Bos taurus MCM6 – DNA replication licensing factor MCM6

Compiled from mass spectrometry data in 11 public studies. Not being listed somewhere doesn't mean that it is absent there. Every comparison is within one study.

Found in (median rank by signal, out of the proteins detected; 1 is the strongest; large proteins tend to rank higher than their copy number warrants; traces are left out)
MDBK cells	#230 of 3100 (1 study)
MDBK cells (Bos taurus with Caprine alphaherpesvirus 1)	#240 of 3100 (1 study)
blastocyst	#480 of 2200 (2 studies, 370 to 600)
rumen epithelium	#1000 of 3000 (1 study)
myoblasts	#1400 of 4800 (1 study)
endometrial epithelial cells	#840 of 1700 (1 study)
peripheral blood lymphocytes	#1000 of 1900 (1 study)
corpus luteum	#1200 of 1700 (1 study)
granulosa cells	#1900 of 4100 (1 study)
testis	#2100 of 4400 (1 study)
arcuate nucleus	#3000 of 4300 (1 study)

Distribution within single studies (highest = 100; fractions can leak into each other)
blastocyst 100, 4-6 cell embryo 25, 8-12 cell embryo 17

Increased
pokeweed mitogen (48 h) vs unstimulated, in BNP immune deviant cows [peripheral blood lymphocytes of cows whose calves had bovine neonatal pancytopenia (immune deviant phenotype)]: 4.3× (n=2)

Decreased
conventional differentiation medium vs undifferentiated myoblasts in myoblast medium [primary bovine myoblast lines derived from skeletal muscle and expanded in culture]: 2.5× (n=2)